# Mesocricetus auratus Bcat2 (Branched-chain-amino-acid aminotransferase)

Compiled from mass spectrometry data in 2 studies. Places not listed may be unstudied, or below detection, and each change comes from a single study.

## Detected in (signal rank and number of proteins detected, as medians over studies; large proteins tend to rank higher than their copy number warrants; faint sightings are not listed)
BHK-21 cells  no. 1000 of 7000 (1 study)
inferior colliculus  no. 2300 of 5000 (1 study)

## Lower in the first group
hamster BHK-21 fibroblast cells | 4 °C cold exposure vs 37 °C | 1.4× (n=4)